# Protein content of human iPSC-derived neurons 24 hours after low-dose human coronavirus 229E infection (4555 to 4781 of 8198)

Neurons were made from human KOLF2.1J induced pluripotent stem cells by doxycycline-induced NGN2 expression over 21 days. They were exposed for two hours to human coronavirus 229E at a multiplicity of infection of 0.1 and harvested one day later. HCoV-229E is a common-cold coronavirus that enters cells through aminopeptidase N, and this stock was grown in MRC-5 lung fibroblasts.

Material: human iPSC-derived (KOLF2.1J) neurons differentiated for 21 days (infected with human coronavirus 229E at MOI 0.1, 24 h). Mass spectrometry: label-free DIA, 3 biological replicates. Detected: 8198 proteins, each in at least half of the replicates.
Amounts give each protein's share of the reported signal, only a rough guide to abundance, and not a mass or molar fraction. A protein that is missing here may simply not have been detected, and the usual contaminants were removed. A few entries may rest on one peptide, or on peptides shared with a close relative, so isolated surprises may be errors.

| Rank | Gene | Matched species | Share (ppm) | Found in |
| --- | --- | --- | --- | --- |
| 4555 | PHF23 | Homo sapiens | 12 | 3/3 |
| 4556 | DNAJB12 | Homo sapiens | 12 | 3/3 |
| 4557 | LEMD3 | Homo sapiens | 12 | 3/3 |
| 4558 | IQGAP1 | Homo sapiens | 12 | 3/3 |
| 4559 | LARP6 | Homo sapiens | 12 | 3/3 |
| 4560 | PURB | Homo sapiens | 12 | 3/3 |
| 4561 | PCDHB5 | Homo sapiens | 12 | 3/3 |
| 4562 | ZNF346 | Homo sapiens | 12 | 3/3 |
| 4563 | TXLNG | Homo sapiens | 12 | 3/3 |
| 4564 | PRICKLE2 | Homo sapiens | 12 | 3/3 |
| 4565 | TRIOBP | Homo sapiens | 12 | 3/3 |
| 4566 | CIAO2A | Homo sapiens | 12 | 3/3 |
| 4567 | MSRA | Homo sapiens | 12 | 3/3 |
| 4568 | IFT140 | Homo sapiens | 12 | 3/3 |
| 4569 | EIF4E3 | Homo sapiens | 12 | 3/3 |
| 4570 | SNAP29 | Homo sapiens | 12 | 3/3 |
| 4571 | RBM33 | Homo sapiens | 12 | 3/3 |
| 4572 | CDK7 | Homo sapiens | 12 | 3/3 |
| 4573 | KLC3 | Homo sapiens | 12 | 3/3 |
| 4574 | ZBTB8OS | Homo sapiens | 12 | 3/3 |
| 4575 | NEK9 | Homo sapiens | 12 | 3/3 |
| 4576 | TBL1X/TBL1Y/TBL1XR1 | Homo sapiens | 12 | 3/3 |
| 4577 | PTPMT1 | Homo sapiens | 12 | 3/3 |
| 4578 | PATZ1 | Homo sapiens | 12 | 3/3 |
| 4579 | TRPT1 | Homo sapiens | 12 | 3/3 |
| 4580 | UBAC1 | Homo sapiens | 12 | 3/3 |
| 4581 | BOP1 | Homo sapiens | 12 | 3/3 |
| 4582 | SLC22A23 | Homo sapiens | 12 | 3/3 |
| 4583 | SPRY4 | Homo sapiens | 12 | 3/3 |
| 4584 | P4HTM | Homo sapiens | 12 | 3/3 |
| 4585 | NIPBL | Homo sapiens | 12 | 3/3 |
| 4586 | ASTN2 | Homo sapiens | 12 | 3/3 |
| 4587 | PPIP5K1 | Homo sapiens | 12 | 3/3 |
| 4588 | BPTF | Homo sapiens | 12 | 3/3 |
| 4589 | TAPT1 | Homo sapiens | 12 | 3/3 |
| 4590 | TMPPE | Homo sapiens | 12 | 3/3 |
| 4591 | EIF1AD | Homo sapiens | 12 | 3/3 |
| 4592 | DKK3 | Homo sapiens | 12 | 3/3 |
| 4593 | TTC39C | Homo sapiens | 12 | 3/3 |
| 4594 | POLG2 | Homo sapiens | 12 | 3/3 |
| 4595 | FOXK1/FOXK2 | Homo sapiens | 12 | 3/3 |
| 4596 | GPN1 | Homo sapiens | 12 | 3/3 |
| 4597 | PUS7 | Homo sapiens | 12 | 3/3 |
| 4598 | GOLGB1 | Homo sapiens | 12 | 3/3 |
| 4599 | EBAG9 | Homo sapiens | 12 | 3/3 |
| 4600 | ANKLE2 | Homo sapiens | 12 | 3/3 |
| 4601 | POLR1B | Homo sapiens | 12 | 3/3 |
| 4602 | ENDOG | Homo sapiens | 12 | 3/3 |
| 4603 | NSD2 | Homo sapiens | 12 | 3/3 |
| 4604 | SLC25A51 | Homo sapiens | 12 | 3/3 |
| 4605 | NLE1 | Homo sapiens | 12 | 3/3 |
| 4606 | SCPEP1 | Homo sapiens | 12 | 3/3 |
| 4607 | JAM2 | Homo sapiens | 12 | 3/3 |
| 4608 | OTUD4 | Homo sapiens | 12 | 3/3 |
| 4609 | USP19 | Homo sapiens | 12 | 3/3 |
| 4610 | CIAO2B | Homo sapiens | 12 | 3/3 |
| 4611 | SF3B4 | Homo sapiens | 12 | 3/3 |
| 4612 | ANKRD13C-DT | Homo sapiens | 12 | 3/3 |
| 4613 | AKAP10 | Homo sapiens | 12 | 3/3 |
| 4614 | ARHGEF4 | Homo sapiens | 12 | 3/3 |
| 4615 | MTMR14 | Homo sapiens | 12 | 3/3 |
| 4616 | SLC4A7 | Homo sapiens | 12 | 3/3 |
| 4617 | SCAF4 | Homo sapiens | 12 | 3/3 |
| 4618 | PSMG3 | Homo sapiens | 12 | 3/3 |
| 4619 | GNA14 | Homo sapiens | 12 | 3/3 |
| 4620 | MTPAP | Homo sapiens | 12 | 3/3 |
| 4621 | TMEM200A | Homo sapiens | 12 | 3/3 |
| 4622 | FBXW11 | Homo sapiens | 12 | 3/3 |
| 4623 | CLN5 | Homo sapiens | 12 | 3/3 |
| 4624 | NKX6-1 | Homo sapiens | 12 | 3/3 |
| 4625 | FBXO3 | Homo sapiens | 12 | 3/3 |
| 4626 | EMG1 | Homo sapiens | 12 | 3/3 |
| 4627 | MMAA | Homo sapiens | 12 | 3/3 |
| 4628 | DHPS | Homo sapiens | 11 | 3/3 |
| 4629 | ATG101 | Homo sapiens | 11 | 3/3 |
| 4630 | MARK4 | Homo sapiens | 11 | 3/3 |
| 4631 | KLHL26 | Homo sapiens | 11 | 3/3 |
| 4632 | DHX16 | Homo sapiens | 11 | 3/3 |
| 4633 | N4BP1 | Homo sapiens | 11 | 3/3 |
| 4634 | TUBA8 | Homo sapiens | 11 | 3/3 |
| 4635 | NFXL1 | Homo sapiens | 11 | 3/3 |
| 4636 | GALT | Homo sapiens | 11 | 3/3 |
| 4637 | SUN1 | Homo sapiens | 11 | 3/3 |
| 4638 | DUS2 | Homo sapiens | 11 | 3/3 |
| 4639 | ARL6IP4 | Homo sapiens | 11 | 3/3 |
| 4640 | HMBS | Homo sapiens | 11 | 3/3 |
| 4641 | ARHGAP44 | Homo sapiens | 11 | 3/3 |
| 4642 | CYTH1 | Homo sapiens | 11 | 3/3 |
| 4643 | XPO6 | Homo sapiens | 11 | 3/3 |
| 4644 | TDP1 | Homo sapiens | 11 | 3/3 |
| 4645 | GUF1 | Homo sapiens | 11 | 3/3 |
| 4646 | DAG1 | Homo sapiens | 11 | 3/3 |
| 4647 | LAMTOR1 | Homo sapiens | 11 | 3/3 |
| 4648 | RFX2/RFX1/RFX3 | Homo sapiens | 11 | 3/3 |
| 4649 | ANAPC2 | Homo sapiens | 11 | 3/3 |
| 4650 | RPUSD3 | Homo sapiens | 11 | 3/3 |
| 4651 | NDRG2 | Homo sapiens | 11 | 3/3 |
| 4652 | YJU2 | Homo sapiens | 11 | 3/3 |
| 4653 | SLC39A6 | Homo sapiens | 11 | 3/3 |
| 4654 | DNAJC16 | Homo sapiens | 11 | 3/3 |
| 4655 | SHANK1 | Homo sapiens | 11 | 3/3 |
| 4656 | TMEM181 | Homo sapiens | 11 | 3/3 |
| 4657 | ARFGAP3 | Homo sapiens | 11 | 3/3 |
| 4658 | CHUK | Homo sapiens | 11 | 3/3 |
| 4659 | MON1A | Homo sapiens | 11 | 3/3 |
| 4660 | TRMT11 | Homo sapiens | 11 | 3/3 |
| 4661 | ASF1A | Homo sapiens | 11 | 3/3 |
| 4662 | SUCLG2 | Homo sapiens | 11 | 3/3 |
| 4663 | UTP20 | Homo sapiens | 11 | 3/3 |
| 4664 | TTC9B | Homo sapiens | 11 | 3/3 |
| 4665 | ST8SIA1 | Homo sapiens | 11 | 3/3 |
| 4666 | HK2 | Homo sapiens | 11 | 3/3 |
| 4667 | STS | Homo sapiens | 11 | 3/3 |
| 4668 | DNAJC3 | Homo sapiens | 11 | 3/3 |
| 4669 | KCNH2/KCNH6 | Homo sapiens | 11 | 3/3 |
| 4670 | MAD1L1 | Homo sapiens | 11 | 3/3 |
| 4671 | SERAC1 | Homo sapiens | 11 | 3/3 |
| 4672 | QSOX2 | Homo sapiens | 11 | 3/3 |
| 4673 | RASSF2 | Homo sapiens | 11 | 3/3 |
| 4674 | AMIGO1 | Homo sapiens | 11 | 3/3 |
| 4675 | CHMP2B | Homo sapiens | 11 | 3/3 |
| 4676 | CSTPP1 | Homo sapiens | 11 | 3/3 |
| 4677 | LRCH4 | Homo sapiens | 11 | 3/3 |
| 4678 | NDUFAF1 | Homo sapiens | 11 | 3/3 |
| 4679 | MORF4L2 | Homo sapiens | 11 | 3/3 |
| 4680 | PDS5A | Homo sapiens | 11 | 3/3 |
| 4681 | WDR43 | Homo sapiens | 11 | 3/3 |
| 4682 | OTULINL | Homo sapiens | 11 | 3/3 |
| 4683 | SLC35B1 | Homo sapiens | 11 | 3/3 |
| 4684 | SLC25A40 | Homo sapiens | 11 | 3/3 |
| 4685 | RAB39A | Homo sapiens | 11 | 3/3 |
| 4686 | UBR2 | Homo sapiens | 11 | 3/3 |
| 4687 | GPCPD1 | Homo sapiens | 11 | 3/3 |
| 4688 | GPT2 | Homo sapiens | 11 | 3/3 |
| 4689 | NCKIPSD | Homo sapiens | 11 | 3/3 |
| 4690 | PALD1 | Homo sapiens | 11 | 3/3 |
| 4691 | AHCTF1 | Homo sapiens | 11 | 3/3 |
| 4692 | DVL2/DVL3 | Homo sapiens | 11 | 3/3 |
| 4693 | HSDL2 | Homo sapiens | 11 | 3/3 |
| 4694 | PPP1R17 | Homo sapiens | 11 | 3/3 |
| 4695 | ENSA | Homo sapiens | 11 | 3/3 |
| 4696 | CERS2 | Homo sapiens | 11 | 3/3 |
| 4697 | SLC52A2/SLC52A1 | Homo sapiens | 11 | 3/3 |
| 4698 | DPY19L3 | Homo sapiens | 11 | 3/3 |
| 4699 | GNPDA2 | Homo sapiens | 11 | 3/3 |
| 4700 | CLCC1 | Homo sapiens | 11 | 3/3 |
| 4701 | ALG8 | Homo sapiens | 11 | 3/3 |
| 4702 | TMEM222 | Homo sapiens | 11 | 3/3 |
| 4703 | HEATR3 | Homo sapiens | 11 | 3/3 |
| 4704 | PEX14 | Homo sapiens | 11 | 3/3 |
| 4705 | ANO10 | Homo sapiens | 11 | 3/3 |
| 4706 | SUGP1 | Homo sapiens | 11 | 3/3 |
| 4707 | HMGN5 | Homo sapiens | 11 | 3/3 |
| 4708 | ALG3 | Homo sapiens | 11 | 3/3 |
| 4709 | SEMA4G | Homo sapiens | 11 | 3/3 |
| 4710 | ICA1L | Homo sapiens | 11 | 3/3 |
| 4711 | PALM2AKAP2 | Homo sapiens | 11 | 3/3 |
| 4712 | PGK2 | Homo sapiens | 11 | 3/3 |
| 4713 | NEUROG2 | Homo sapiens | 11 | 3/3 |
| 4714 | GPKOW | Homo sapiens | 11 | 3/3 |
| 4715 | QSOX1 | Homo sapiens | 11 | 3/3 |
| 4716 | NEK7 | Homo sapiens | 11 | 3/3 |
| 4717 | KCTD10 | Homo sapiens | 11 | 3/3 |
| 4718 | COMMD3 | Homo sapiens | 11 | 3/3 |
| 4719 | CWF19L1 | Homo sapiens | 11 | 3/3 |
| 4720 | PXK | Homo sapiens | 11 | 3/3 |
| 4721 | ELAC2 | Homo sapiens | 11 | 3/3 |
| 4722 | DDX54 | Homo sapiens | 11 | 3/3 |
| 4723 | MAD2L2 | Homo sapiens | 11 | 3/3 |
| 4724 | INPP5K | Homo sapiens | 11 | 3/3 |
| 4725 | UTP18 | Homo sapiens | 11 | 3/3 |
| 4726 | KRR1 | Homo sapiens | 11 | 3/3 |
| 4727 | RPP30 | Homo sapiens | 11 | 3/3 |
| 4728 | CHCHD1 | Homo sapiens | 11 | 3/3 |
| 4729 | PDCD4 | Homo sapiens | 11 | 3/3 |
| 4730 | SLC35E1 | Homo sapiens | 11 | 3/3 |
| 4731 | SMUG1 | Homo sapiens | 11 | 3/3 |
| 4732 | MAP4K3 | Homo sapiens | 11 | 3/3 |
| 4733 | DECR1 | Homo sapiens | 11 | 3/3 |
| 4734 | GNG4 | Homo sapiens | 11 | 3/3 |
| 4735 | ZNF445 | Homo sapiens | 11 | 3/3 |
| 4736 | LYST | Homo sapiens | 11 | 3/3 |
| 4737 | RRBP1 | Homo sapiens | 11 | 3/3 |
| 4738 | OPHN1 | Homo sapiens | 11 | 3/3 |
| 4739 | LONP2 | Homo sapiens | 11 | 3/3 |
| 4740 | ECI2 | Homo sapiens | 11 | 3/3 |
| 4741 | MOCS2 | Homo sapiens | 11 | 3/3 |
| 4742 | DDX41 | Homo sapiens | 11 | 3/3 |
| 4743 | MLF2 | Homo sapiens | 11 | 3/3 |
| 4744 | LRRC14 | Homo sapiens | 11 | 3/3 |
| 4745 | FLVCR1 | Homo sapiens | 11 | 3/3 |
| 4746 | CTSZ | Homo sapiens | 11 | 3/3 |
| 4747 | CPNE4 | Homo sapiens | 11 | 3/3 |
| 4748 | NKRF | Homo sapiens | 11 | 3/3 |
| 4749 | EXOSC7 | Homo sapiens | 11 | 3/3 |
| 4750 | GCAT | Homo sapiens | 11 | 3/3 |
| 4751 | CTU2 | Homo sapiens | 11 | 3/3 |
| 4752 | SGTB | Homo sapiens | 11 | 3/3 |
| 4753 | ABTB3 | Homo sapiens | 11 | 3/3 |
| 4754 | ZNF512B | Homo sapiens | 11 | 3/3 |
| 4755 | TIMM13 | Homo sapiens | 11 | 3/3 |
| 4756 | MTRES1 | Homo sapiens | 11 | 3/3 |
| 4757 | C11orf98 | Homo sapiens | 11 | 3/3 |
| 4758 | MED27 | Homo sapiens | 11 | 3/3 |
| 4759 | SREBF2 | Homo sapiens | 11 | 3/3 |
| 4760 | UPRT | Homo sapiens | 11 | 3/3 |
| 4761 | MRM3 | Homo sapiens | 11 | 3/3 |
| 4762 | DNAJC30 | Homo sapiens | 11 | 3/3 |
| 4763 | SLC35E2B | Homo sapiens | 11 | 3/3 |
| 4764 | ORF11 | Varicella-zoster virus | 11 | 2/3 |
| 4765 | MAPK11 | Homo sapiens | 11 | 3/3 |
| 4766 | UBE2J1 | Homo sapiens | 11 | 3/3 |
| 4767 | CDH10 | Homo sapiens | 11 | 3/3 |
| 4768 | SDAD1 | Homo sapiens | 11 | 3/3 |
| 4769 | BTBD8 | Homo sapiens | 11 | 3/3 |
| 4770 | STK38L | Homo sapiens | 11 | 3/3 |
| 4771 | DDX52 | Homo sapiens | 11 | 3/3 |
| 4772 | PELI1 | Homo sapiens | 11 | 3/3 |
| 4773 | ADCY6 | Homo sapiens | 11 | 3/3 |
| 4774 | MINDY1 | Homo sapiens | 11 | 3/3 |
| 4775 | INTS1 | Homo sapiens | 11 | 3/3 |
| 4776 | PLCH2 | Homo sapiens | 11 | 3/3 |
| 4777 | INTS11 | Homo sapiens | 11 | 3/3 |
| 4778 | JAKMIP1 | Homo sapiens | 11 | 3/3 |
| 4779 | EXTL3 | Homo sapiens | 11 | 3/3 |
| 4780 | NDUFAF7 | Homo sapiens | 11 | 3/3 |
| 4781 | SH3GL3 | Homo sapiens | 11 | 3/3 |